== Drosophila melanogaster 26-29-p 26-29kD-proteinase ==

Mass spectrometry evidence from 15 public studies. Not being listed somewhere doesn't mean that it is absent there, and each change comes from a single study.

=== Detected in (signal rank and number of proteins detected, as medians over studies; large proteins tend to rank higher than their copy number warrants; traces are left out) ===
flight muscle  no. 150 of 2200 (1 study)
whole body  no. 680 of 4900 (2 studies, 570 to 790)
head  no. 890 of 5300 (3 studies, 610 to 1100)
midgut  no. 530 of 1400 (3 studies, 250 to 910)
female reproductive tract  no. 630 of 1700 (1 study)
S2R+ cells  no. 1200 of 4200 (1 study)
trachea  no. 480 of 700 (1 study)
male accessory gland  no. 960 of 1500 (1 study)

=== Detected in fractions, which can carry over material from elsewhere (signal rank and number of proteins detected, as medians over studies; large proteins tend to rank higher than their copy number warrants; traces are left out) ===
embryo, nuclear matrix  no. 260 of 1300 (1 study)
L2-4 cells, cytoplasm  no. 920 of 3300 (1 study)
L2-4 cells, membranes  no. 1000 of 3900 (1 study)

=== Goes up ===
indirect flight muscles of adult Drosophila melanogaster; salm knockdown vs wild type: 2.2x (n=2)

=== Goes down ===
dissected guts of adult male Drosophila melanogaster; P. entomophila infection (16 h) vs uninfected: 1.6x (n=5)

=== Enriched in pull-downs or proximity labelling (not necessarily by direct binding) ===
NeutrAvidin pull-downs of biotinylated proteins from fat body of Drosophila melanogaster larvae 6 h after wing imaginal disc ablation; Golgi Mgat2-TurboID vs cytosolic V5-TurboID labeling: 2.4x (n=3)
NeutrAvidin pull-downs of biotinylated proteins from fat body of Drosophila melanogaster larvae 6 h after wing imaginal disc ablation; ER BirA*G3-ER vs cytosolic V5-TurboID labeling: 2x (n=3)
NeutrAvidin pull-downs of biotinylated proteins from fat body of Drosophila melanogaster larvae 0 h after wing imaginal disc ablation; Golgi Mgat2-TurboID vs cytosolic V5-TurboID labeling: 3.4x (n=3)
NeutrAvidin pull-downs of biotinylated proteins from fat body of Drosophila melanogaster larvae 0 h after wing imaginal disc ablation; ER BirA*G3-ER vs cytosolic V5-TurboID labeling: 2.6x (n=3)

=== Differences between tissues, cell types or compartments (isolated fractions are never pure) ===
Drosophila melanogaster; jump muscle vs flight muscle: 1.9x higher (n=2)